**Protein composition of a homemade wheat sourdough starter and sourdough bread (1 to 209 of 2519)**

Sourdough is flour and water fermented by a mixed community of lactic acid bacteria and yeasts, such as Saccharomyces cerevisiae, and then used to leaven bread. This list combines a fed starter and the baked bread made from it. Proteins were matched to cereal and microbial proteomes.

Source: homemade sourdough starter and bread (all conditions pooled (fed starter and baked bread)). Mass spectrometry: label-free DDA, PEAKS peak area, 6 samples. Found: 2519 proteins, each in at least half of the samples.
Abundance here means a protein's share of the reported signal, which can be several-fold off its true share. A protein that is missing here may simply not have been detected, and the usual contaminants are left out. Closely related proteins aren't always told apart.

| Rank | Id | Protein name | Organism | Abundance (%) | Detected in |
| --- | --- | --- | --- | --- | --- |
| 1 | CFC21_046078 | Bifunctional inhibitor/plant lipid transfer protein/seed storage helical domain-containing protein | Triticum aestivum | 7.6 | 6/6 |
| 2 | P17314 | Alpha-amylase/trypsin inhibitor CM3 | Triticum aestivum | 6.7 | 6/6 |
| 3 | IMA1 | Alpha-amylase inhibitor 0.28 | Triticum aestivum | 6.2 | 6/6 |
| 4 | P08488 | Glutenin, high molecular weight subunit 12 | Triticum aestivum | 5.2 | 6/6 |
| 5 | GLU-1D-1D | Glutenin, high molecular weight subunit DX5 | Triticum aestivum | 4.2 | 6/6 |
| 6 | CFC21_010342 | Cupin type-1 domain-containing protein | Triticum aestivum | 3.9 | 6/6 |
| 7 | CFC21_106665 | Bifunctional inhibitor/plant lipid transfer protein/seed storage helical domain-containing protein | Triticum aestivum | 3.8 | 6/6 |
| 8 | P16159 | Alpha-amylase/trypsin inhibitor CM16 | Triticum aestivum | 3.4 | 6/6 |
| 9 | Gsp-1 | GSP-1 Grain Softness Protein | Triticum aestivum | 3.3 | 6/6 |
| 10 | CFC21_063274 | Bifunctional inhibitor/plant lipid transfer protein/seed storage helical domain-containing protein | Triticum aestivum | 2.2 | 6/6 |
| 11 | P16851 | Alpha-amylase/trypsin inhibitor CM2 | Triticum aestivum | 2 | 6/6 |
| 12 | CFC21_004713 | Prolamin | Triticum aestivum | 1.6 | 6/6 |
| 13 | Glo-3A | Globulin-3A | Triticum aestivum | 1.5 | 6/6 |
| 14 | CFC21_040029 | Bifunctional inhibitor/plant lipid transfer protein/seed storage helical domain-containing protein | Triticum aestivum | 1.4 | 6/6 |
| 15 | PINA | Puroindoline-A | Triticum aestivum | 1.4 | 6/6 |
| 16 | PINB | Puroindoline-B | Triticum aestivum | 1.3 | 6/6 |
| 17 | GSP-1b | Grain softness protein | Triticum aestivum | 1.2 | 6/6 |
| 18 | CFC21_099966 | Beta-amylase | Triticum aestivum | 1.2 | 6/6 |
| 19 | CFC21_085772 | Bifunctional inhibitor/plant lipid transfer protein/seed storage helical domain-containing protein | Triticum aestivum | 1.1 | 6/6 |
| 20 | P02861 | Glutenin, high molecular weight subunit PC256 | Triticum aestivum | 1 | 6/6 |
| 21 | CFC21_059911 | Beta-amylase | Triticum aestivum | 1 | 6/6 |
| 22 | P0CZ07 | Avenin-like a2 | Triticum aestivum | 0.98 | 6/6 |
| 23 | CFC21_107213 | Bifunctional inhibitor/plant lipid transfer protein/seed storage helical domain-containing protein | Triticum aestivum | 0.98 | 6/6 |
| 24 | CFC21_012926 | Globulin 1 | Triticum aestivum | 0.93 | 6/6 |
| 25 | P10386 | Glutenin, low molecular weight subunit 1D1 | Triticum aestivum | 0.9 | 6/6 |
| 26 | P04730 | Gamma-gliadin | Triticum aestivum | 0.9 | 6/6 |
| 27 | P16850 | Alpha-amylase/trypsin inhibitor CM1 | Triticum aestivum | 0.87 | 6/6 |
| 28 | CFC21_040030 | Dimeric alpha-amylase inhibitor | Triticum aestivum | 0.76 | 6/6 |
| 29 | CFC21_060131 | Cupin type-1 domain-containing protein | Triticum aestivum | 0.73 | 6/6 |
| 30 | CFC21_068117 | Cupin type-1 domain-containing protein | Triticum aestivum | 0.71 | 6/6 |
| 31 | LTP1500 | Non-specific lipid-transfer protein | Triticum aestivum | 0.7 | 6/6 |
| 32 | P0CZ09 | Avenin-like a5 | Triticum aestivum | 0.7 | 6/6 |
| 33 | D2KFH1 | Avenin-like a4 | Triticum aestivum | 0.69 | 6/6 |
| 34 | WAXY | Granule-bound starch synthase 1, chloroplastic/amyloplastic | Triticum aestivum | 0.65 | 6/6 |
| 35 | P93692 | Serpin-Z2B | Triticum aestivum | 0.58 | 6/6 |
| 36 | CFC21_024538 | Alpha-amylase/subtilisin inhibitor | Triticum aestivum | 0.57 | 6/6 |
| 37 | CFC21_008030 | Globulin 1 | Triticum aestivum | 0.55 | 6/6 |
| 38 | P93693 | Serpin-Z1B | Triticum aestivum | 0.52 | 6/6 |
| 39 | P0CZ05 | Avenin-like b2 | Triticum aestivum | 0.51 | 6/6 |
| 40 | CFC21_073917 | Cupin type-1 domain-containing protein | Triticum aestivum | 0.51 | 6/6 |
| 41 | AVNLA | Avenin-like a1 | Triticum aestivum | 0.45 | 6/6 |
| 42 | THI1.3 | Purothionin A-1 | Triticum aestivum | 0.44 | 6/6 |
| 43 | CFC21_034200 | Bifunctional inhibitor/plant lipid transfer protein/seed storage helical domain-containing protein | Triticum aestivum | 0.42 | 6/6 |
| 44 | Gsp1A | Grain softness protein | Triticum aestivum | 0.39 | 6/6 |
| 45 | A5A4L5 | Avenin-like b4 | Triticum aestivum | 0.34 | 6/6 |
| 46 | Pur-B1 | Alpha purothionin | Triticum aestivum | 0.34 | 6/6 |
| 47 | LOC123449766 | Bifunctional inhibitor/plant lipid transfer protein/seed storage helical domain-containing protein | Hordeum vulgare | 0.32 | 6/6 |
| 48 | CFC21_095310 | Bifunctional inhibitor/plant lipid transfer protein/seed storage helical domain-containing protein | Triticum aestivum | 0.32 | 6/6 |
| 49 | P06659 | Gamma-gliadin B | Triticum aestivum | 0.3 | 6/6 |
| 50 | CFC21_094402 | Peptidase A1 domain-containing protein | Triticum aestivum | 0.29 | 6/6 |
| 51 | CFC21_020496 | Bifunctional inhibitor/plant lipid transfer protein/seed storage helical domain-containing protein | Triticum aestivum | 0.28 | 6/6 |
| 52 | P08453 | Gamma-gliadin | Triticum aestivum | 0.27 | 6/6 |
| 53 | CFC21_056115 | Cupin type-1 domain-containing protein | Triticum aestivum | 0.27 | 6/6 |
| 54 | CFC21_009626 | Prolamin | Triticum aestivum | 0.27 | 6/6 |
| 55 | CFC21_058462 | Bifunctional inhibitor/plant lipid transfer protein/seed storage helical domain-containing protein | Triticum aestivum | 0.26 | 6/6 |
| 56 | LOC543386 | Elongation factor 1-alpha | Triticum aestivum | 0.25 | 6/6 |
| 57 | Q9ST58 | Serpin-Z1C | Triticum aestivum | 0.25 | 6/6 |
| 58 | CFC21_080469 | rRNA N-glycosylase | Triticum aestivum | 0.25 | 6/6 |
| 59 | CFC21_108127 | Serpin domain-containing protein | Triticum aestivum | 0.24 | 6/6 |
| 60 | LOC123448936 | Elongation factor 1-alpha | Hordeum vulgare | 0.24 | 6/6 |
| 61 | LOC123184531 | Prolamin | Triticum aestivum | 0.24 | 6/6 |
| 62 | CFC21_079768 | Elongation factor 1-alpha | Triticum aestivum | 0.23 | 6/6 |
| 63 | CFC21_055390 | Bifunctional inhibitor/plant lipid transfer protein/seed storage helical domain-containing protein | Triticum aestivum | 0.22 | 6/6 |
| 64 | P82900 | Non-specific lipid-transfer protein 2G | Triticum aestivum | 0.22 | 6/6 |
| 65 | CFC21_057950 | Elongation factor 1-alpha | Triticum aestivum | 0.22 | 6/6 |
| 66 | CFC21_095313 | Bifunctional inhibitor/plant lipid transfer protein/seed storage helical domain-containing protein | Triticum aestivum | 0.21 | 6/6 |
| 67 | PR4B | Wheatwin-2 | Triticum aestivum | 0.21 | 6/6 |
| 68 | PDI | Protein disulfide-isomerase | Triticum aestivum | 0.21 | 6/6 |
| 69 | A0A3B5XT99 | Bifunctional inhibitor/plant lipid transfer protein/seed storage helical domain-containing protein | Triticum aestivum | 0.2 | 6/6 |
| 70 | ll908 | Gamma gliadin-A3 | Triticum aestivum | 0.2 | 6/6 |
| 71 | TTHV | Type-5 thionin | Triticum aestivum | 0.18 | 6/6 |
| 72 | P10385 | Glutenin, low molecular weight subunit | Triticum aestivum | 0.18 | 6/6 |
| 73 | CFC21_056114 | Cupin type-1 domain-containing protein | Triticum aestivum | 0.18 | 6/6 |
| 74 | CFC21_076899 | Non-specific lipid-transfer protein | Triticum aestivum | 0.18 | 6/6 |
| 75 | A0A8I6WNF6 | Bifunctional inhibitor/plant lipid transfer protein/seed storage helical domain-containing protein | Hordeum vulgare | 0.17 | 6/6 |
| 76 | ENO1 | Enolase 1 | Saccharomyces cerevisiae | 0.17 | 6/6 |
| 77 | CFC21_068556 | rRNA N-glycosylase | Triticum aestivum | 0.17 | 6/6 |
| 78 | WZCI | Serpin-Z1A | Triticum aestivum | 0.16 | 6/6 |
| 79 | CFC21_060132 | Cupin type-1 domain-containing protein | Triticum aestivum | 0.15 | 6/6 |
| 80 | CFC21_055003 | Peroxidase | Triticum aestivum | 0.13 | 6/6 |
| 81 | CFC21_062560 | Uncharacterized protein | Triticum aestivum | 0.13 | 6/6 |
| 82 | CFC21_084020 | Bifunctional inhibitor/plant lipid transfer protein/seed storage helical domain-containing protein | Triticum aestivum | 0.13 | 6/6 |
| 83 | CFC21_061948 | Gamma-interferon-inducible lysosomal thiol reductase | Triticum aestivum | 0.13 | 6/6 |
| 84 | CFC21_105951 | chitinase | Triticum aestivum | 0.12 | 6/6 |
| 85 | CFC21_024119 | Peroxidase | Triticum aestivum | 0.12 | 6/6 |
| 86 | XIPI | Xylanase inhibitor protein 1 | Triticum aestivum | 0.12 | 6/6 |
| 87 | CFC21_081785 | Uncharacterized protein | Triticum aestivum | 0.12 | 6/6 |
| 88 | PDC1 | Pyruvate decarboxylase isozyme 1 | Saccharomyces cerevisiae | 0.12 | 6/6 |
| 89 | THI1.2 | Alpha-2-purothionin | Triticum aestivum | 0.11 | 6/6 |
| 90 | LOC123402860 | Peptidyl-prolyl cis-trans isomerase | Hordeum vulgare | 0.11 | 6/6 |
| 91 | CyP3 | Peptidyl-prolyl cis-trans isomerase | Triticum aestivum | 0.11 | 6/6 |
| 92 | Q9ST57 | Serpin-Z2A | Triticum aestivum | 0.11 | 6/6 |
| 93 | LOC123401186 | Uncharacterized protein | Hordeum vulgare | 0.1 | 6/6 |
| 94 | CFC21_101584 | Sucrose synthase | Triticum aestivum | 0.1 | 6/6 |
| 95 | LOC123412063 | Sucrose synthase | Hordeum vulgare | 0.1 | 6/6 |
| 96 | CFC21_082325 | Endoglucanase | Triticum aestivum | 0.099 | 6/6 |
| 97 | ADH1 | Alcohol dehydrogenase 1 | Saccharomyces cerevisiae | 0.094 | 6/6 |
| 98 | PDF31 | Defensin | Triticum aestivum | 0.093 | 6/6 |
| 99 | bamy1 | Beta-amylase | Hordeum vulgare | 0.092 | 6/6 |
| 100 | GPM1 | Phosphoglycerate mutase 1 | Saccharomyces cerevisiae | 0.091 | 6/6 |
| 101 | LOC123430237 | Desiccation-related protein PCC13-62 | Hordeum vulgare | 0.089 | 6/6 |
| 102 | PGK1 | Phosphoglycerate kinase | Saccharomyces cerevisiae | 0.089 | 6/6 |
| 103 | CFC21_057899 | Gamma-interferon-inducible lysosomal thiol reductase | Triticum aestivum | 0.086 | 6/6 |
| 104 | P21292 | Gamma-gliadin | Triticum aestivum | 0.086 | 6/6 |
| 105 | gapB | Glyceraldehyde-3-phosphate dehydrogenase | Lactiplantibacillus plantarum | 0.085 | 6/6 |
| 106 | Gli-D2-15 | Prolamin | Triticum aestivum | 0.081 | 6/6 |
| 107 | CFC21_028759 | Sucrose synthase | Triticum aestivum | 0.08 | 6/6 |
| 108 | A0A8I6WKF6 | D hordein | Hordeum vulgare | 0.079 | 6/6 |
| 109 | TDH2 | Glyceraldehyde-3-phosphate dehydrogenase 2 | Saccharomyces cerevisiae | 0.079 | 6/6 |
| 110 | P02862 | Glutenin, high molecular weight subunit PC237 | Triticum aestivum | 0.077 | 6/6 |
| 111 | CFC21_110587 | Knottin scorpion toxin-like domain-containing protein | Triticum aestivum | 0.076 | 6/6 |
| 112 | A0A8I6Y3P7 | Histone H4 | Hordeum vulgare | 0.076 | 6/6 |
| 113 | P16315 | Glutenin, low molecular weight subunit PTDUCD1 | Triticum aestivum | 0.076 | 6/6 |
| 114 | CFC21_031802 | Histone H4 | Triticum aestivum | 0.075 | 6/6 |
| 115 | CFC21_024976 | Histone H4 | Triticum aestivum | 0.075 | 6/6 |
| 116 | CFC21_102857 | Polyadenylate-binding protein | Triticum aestivum | 0.075 | 6/6 |
| 117 | LOC123411286 | Polyadenylate-binding protein | Hordeum vulgare | 0.075 | 6/6 |
| 118 | CFC21_078876 | Knottin scorpion toxin-like domain-containing protein | Triticum aestivum | 0.073 | 6/6 |
| 119 | LOC123148040 | Elongation factor 1-gamma 2 | Triticum aestivum | 0.073 | 6/6 |
| 120 | LOC123190806 | alanine transaminase | Triticum aestivum | 0.07 | 6/6 |
| 121 | CFC21_080096 | H15 domain-containing protein | Triticum aestivum | 0.067 | 6/6 |
| 122 | CFC21_056954 | Protein disulfide-isomerase | Triticum aestivum | 0.067 | 6/6 |
| 123 | P0CZ10 | Avenin-like a6 | Triticum aestivum | 0.066 | 6/6 |
| 124 | LOC123398897 | rRNA N-glycosylase | Hordeum vulgare | 0.065 | 4/6 |
| 125 | CDC19 | Pyruvate kinase 1 | Saccharomyces cerevisiae | 0.065 | 6/6 |
| 126 | FBA1 | Fructose-bisphosphate aldolase | Saccharomyces cerevisiae | 0.064 | 6/6 |
| 127 | A0A3B5Y1F9 | Pyruvate phosphate dikinase | Triticum aestivum | 0.063 | 6/6 |
| 128 | TEF1 | Elongation factor 1-alpha | Saccharomyces cerevisiae | 0.06 | 6/6 |
| 129 | CAMPLR22A2D_LOCUS2741 | 40S ribosomal protein S8 | Triticum aestivum | 0.06 | 6/6 |
| 130 | ltp7.1b | Type 2 non specific lipid transfer protein | Triticum aestivum | 0.06 | 6/6 |
| 131 | CFC21_079847 | Bifunctional inhibitor/plant lipid transfer protein/seed storage helical domain-containing protein | Triticum aestivum | 0.059 | 6/6 |
| 132 | CFC21_068032 | Bifunctional inhibitor/plant lipid transfer protein/seed storage helical domain-containing protein | Triticum aestivum | 0.059 | 6/6 |
| 133 | LOC123441591 | Pyruvate phosphate dikinase | Hordeum vulgare | 0.059 | 6/6 |
| 134 | LOC123136851 | NADP-dependent oxidoreductase domain-containing protein | Triticum aestivum | 0.058 | 6/6 |
| 135 | LOC123181082 | Malate dehydrogenase | Triticum aestivum | 0.057 | 6/6 |
| 136 | CFC21_088765 | Bifunctional inhibitor/plant lipid transfer protein/seed storage helical domain-containing protein | Triticum aestivum | 0.057 | 6/6 |
| 137 | CFC21_007485 | Bowman-Birk serine protease inhibitors family domain-containing protein | Triticum aestivum | 0.057 | 6/6 |
| 138 | LOC123413098 | Bowman-Birk serine protease inhibitors family domain-containing protein | Hordeum vulgare | 0.057 | 6/6 |
| 139 | CFC21_008651 | Uncharacterized protein | Triticum aestivum | 0.056 | 6/6 |
| 140 | CFC21_052694 | Large ribosomal subunit protein uL2 C-terminal domain-containing protein | Triticum aestivum | 0.055 | 6/6 |
| 141 | CFC21_012402 | Bowman-Birk serine protease inhibitors family domain-containing protein | Triticum aestivum | 0.055 | 6/6 |
| 142 | CFC21_071342 | Oleosin | Triticum aestivum | 0.055 | 6/6 |
| 143 | TCTP | Translationally-controlled tumor protein homolog | Triticum aestivum | 0.053 | 6/6 |
| 144 | TDH3_1 | Glyceraldehyde-3-phosphate dehydrogenase | Maudiozyma exigua | 0.053 | 6/6 |
| 145 | LOC123148100 | Bowman-Birk serine protease inhibitors family domain-containing protein | Triticum aestivum | 0.052 | 6/6 |
| 146 | CFC21_023528 | 40S ribosomal protein S8 | Triticum aestivum | 0.052 | 6/6 |
| 147 | FBA15 | Fructose-bisphosphate aldolase | Triticum aestivum | 0.051 | 6/6 |
| 148 | CFC21_098179 | Glyceraldehyde-3-phosphate dehydrogenase | Triticum aestivum | 0.051 | 6/6 |
| 149 | Gli-1 | Delta gliadin-D1 | Triticum aestivum | 0.051 | 6/6 |
| 150 | LOC123056755 | Bowman-Birk serine protease inhibitors family domain-containing protein | Triticum aestivum | 0.051 | 6/6 |
| 151 | A0A3B6TZY6 | 1 4-alpha-glucan branching enzyme | Triticum aestivum | 0.05 | 6/6 |
| 152 | Clo1 | Caleosin | Triticum aestivum | 0.05 | 6/6 |
| 153 | LOC123413067 | Bowman-Birk serine protease inhibitors family domain-containing protein | Hordeum vulgare | 0.049 | 6/6 |
| 154 | P04729 | Gamma-gliadin B-I | Triticum aestivum | 0.049 | 6/6 |
| 155 | LOC123413089 | Bowman-Birk serine protease inhibitors family domain-containing protein | Hordeum vulgare | 0.048 | 6/6 |
| 156 | P81713 | Bowman-Birk type trypsin inhibitor | Triticum aestivum | 0.048 | 6/6 |
| 157 | CFC21_060257 | Ribonuclease | Triticum aestivum | 0.047 | 6/6 |
| 158 | CFC21_086703 | Peptidyl-prolyl cis-trans isomerase | Triticum aestivum | 0.047 | 6/6 |
| 159 | TDH1 | Glyceraldehyde-3-phosphate dehydrogenase 1 | Saccharomyces cerevisiae | 0.047 | 6/6 |
| 160 | CFC21_039774 | Triosephosphate isomerase cytosolic | Triticum aestivum | 0.045 | 6/6 |
| 161 | Clo2 | Caleosin | Triticum aestivum | 0.045 | 6/6 |
| 162 | CFC21_065464 | 40S ribosomal protein S19 | Triticum aestivum | 0.044 | 6/6 |
| 163 | LOC123448408 | Predicted protein | Hordeum vulgare | 0.043 | 6/6 |
| 164 | CFC21_018532 | Oleosin | Triticum aestivum | 0.043 | 6/6 |
| 165 | CFC21_005658 | Uncharacterized protein | Triticum aestivum | 0.042 | 6/6 |
| 166 | LOC123187377 | Histone H2A | Triticum aestivum | 0.041 | 6/6 |
| 167 | LOC123093119 | Cupin type-1 domain-containing protein | Triticum aestivum | 0.041 | 6/6 |
| 168 | CFC21_005863 | 40S ribosomal protein S4 | Triticum aestivum | 0.041 | 6/6 |
| 169 | CFC21_101618 | Aldose 1-epimerase | Triticum aestivum | 0.041 | 6/6 |
| 170 | LOC123425299 | Sucrose synthase | Hordeum vulgare | 0.041 | 6/6 |
| 171 | LOC123425802 | Predicted protein | Hordeum vulgare | 0.04 | 6/6 |
| 172 | PDF22 | Defensin | Triticum aestivum | 0.04 | 6/6 |
| 173 | MAL32 | Alpha-glucosidase MAL32 | Saccharomyces cerevisiae | 0.04 | 6/6 |
| 174 | WICANDRAFT_30943 | phosphopyruvate hydratase | Wickerhamomyces anomalus | 0.039 | 4/6 |
| 175 | GAPC6 | Glyceraldehyde-3-phosphate dehydrogenase | Triticum aestivum | 0.039 | 6/6 |
| 176 | LOC123061845 | Uncharacterized protein | Triticum aestivum | 0.039 | 6/6 |
| 177 | CFC21_060618 | Dehydrin | Triticum aestivum | 0.039 | 6/6 |
| 178 | LOC123146845 | PINB-2v1-3 | Triticum aestivum | 0.039 | 6/6 |
| 179 | LOC123447219 | Ribonuclease | Hordeum vulgare | 0.039 | 6/6 |
| 180 | CFC21_098149 | 60S acidic ribosomal protein P0 | Triticum aestivum | 0.038 | 6/6 |
| 181 | CFC21_106478 | Large ribosomal subunit protein uL6 alpha-beta domain-containing protein | Triticum aestivum | 0.038 | 6/6 |
| 182 | LOC123402875 | Plant antimicrobial peptide domain-containing protein | Hordeum vulgare | 0.038 | 6/6 |
| 183 | CFC21_007221 | Bowman-Birk serine protease inhibitors family domain-containing protein | Triticum aestivum | 0.038 | 6/6 |
| 184 | CFC21_035686 | Aspartic proteinase | Triticum aestivum | 0.037 | 6/6 |
| 185 | CFC21_102940 | 60S ribosomal protein L13 | Triticum aestivum | 0.037 | 6/6 |
| 186 | LOC123424588 | Elongation factor 1-alpha | Hordeum vulgare | 0.037 | 6/6 |
| 187 | CFC21_034353 | 30S ribosomal protein S3 chloroplastic | Triticum aestivum | 0.037 | 6/6 |
| 188 | CFC21_019727 | Plant antimicrobial peptide domain-containing protein | Triticum aestivum | 0.036 | 6/6 |
| 189 | LOC123447301 | Oleosin | Hordeum vulgare | 0.036 | 6/6 |
| 190 | TPI1 | Triosephosphate isomerase | Saccharomyces cerevisiae | 0.036 | 6/6 |
| 191 | CFC21_066623 | 60S ribosomal protein L7a | Triticum aestivum | 0.035 | 6/6 |
| 192 | CFC21_095138 | Large ribosomal subunit protein uL6 alpha-beta domain-containing protein | Triticum aestivum | 0.035 | 6/6 |
| 193 | LOC123041764 | 60S ribosomal protein L11 | Triticum aestivum | 0.034 | 6/6 |
| 194 | CFC21_062683 | Cupin type-1 domain-containing protein | Triticum aestivum | 0.034 | 6/6 |
| 195 | RPS3 | Small ribosomal subunit protein uS3 | Saccharomyces cerevisiae | 0.034 | 6/6 |
| 196 | LOC123424957 | 4-hydroxy-7-methoxy-3-oxo-3 4-dihydro-2H-1 4-benzoxazin-2-yl glucosidebeta-D-glucosidase | Hordeum vulgare | 0.033 | 6/6 |
| 197 | CFC21_051922 | Gamma-interferon-inducible lysosomal thiol reductase | Triticum aestivum | 0.032 | 6/6 |
| 198 | CFC21_086400 | Prolamin | Triticum aestivum | 0.032 | 6/6 |
| 199 | CFC21_111680 | Histidine kinase/HSP90-like ATPase domain-containing protein | Triticum aestivum | 0.032 | 6/6 |
| 200 | pyk | Pyruvate kinase | Lactiplantibacillus plantarum | 0.032 | 6/6 |
| 201 | CFC21_017397 | Plectin/eS10 N-terminal domain-containing protein | Triticum aestivum | 0.032 | 6/6 |
| 202 | LOC123395625 | Predicted protein | Hordeum vulgare | 0.032 | 6/6 |
| 203 | LOC123441058 | Uncharacterized protein | Hordeum vulgare | 0.032 | 6/6 |
| 204 | CFC21_036705 | phosphoglycerate mutase (2 3-diphosphoglycerate-independent) | Triticum aestivum | 0.031 | 6/6 |
| 205 | LOC123427762 | Predicted protein | Hordeum vulgare | 0.031 | 6/6 |
| 206 | LOC123447439 | Predicted protein | Hordeum vulgare | 0.031 | 6/6 |
| 207 | CFC21_068246 | H15 domain-containing protein | Triticum aestivum | 0.031 | 6/6 |
| 208 | CFC21_015688 | 4-hydroxy-7-methoxy-3-oxo-3,4-dihydro-2H-1,4-benzoxazin-2-yl glucosidebeta-D-glucosidase | Triticum aestivum | 0.03 | 6/6 |
| 209 | LOC123413627 | Endoplasmin homolog | Hordeum vulgare | 0.03 | 6/6 |

Cereal seed proteins dominate: alpha-amylase/trypsin inhibitors, lipid-transfer-family proteins, glutenins, gliadins, avenin-like proteins, puroindolines and serpins. Barley matches likely reflect sequences shared with wheat. Microbial proteins are far less abundant than the cereal proteins.